I1JJ67 – Small nuclear ribonucleoprotein-associated protein in Glycine max

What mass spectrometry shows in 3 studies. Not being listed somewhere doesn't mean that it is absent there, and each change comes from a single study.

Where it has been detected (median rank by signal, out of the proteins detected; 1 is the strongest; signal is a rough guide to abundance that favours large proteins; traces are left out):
- alternative protein food  no. 1500 of 4300 (1 study)
- leaf  no. 2200 of 7200 (1 study)
- seed  no. 1900 of 3500 (1 study)